Proliferation-associated 2G4 (PA2G4) in Equus caballus

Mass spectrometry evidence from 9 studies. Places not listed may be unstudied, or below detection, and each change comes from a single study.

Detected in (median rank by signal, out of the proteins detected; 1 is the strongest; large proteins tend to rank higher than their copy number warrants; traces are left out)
• myofibroblasts: #340 of 3200 (1 study)
• superficial digital flexor tendon: #480 of 4600 (1 study)
• common digital extensor tendon: #550 of 3800 (1 study)
• dental pulp: #270 of 880 (1 study)
• articular cartilage: #560 of 3000 (1 study)
• deep digital flexor tendon: #640 of 3900 (1 study)
• endometrium: #500 of 2000 (1 study)
• right ventricle: #770 of 4600 (1 study)
• left ventricle: #730 of 3600 (2 studies, 710 to 740)
• right atrium: #810 of 3900 (2 studies, 800 to 820)
• left atrium: #800 of 3100 (3 studies, 760 to 910)
• yolk sac fluid: #450 of 660 (1 study)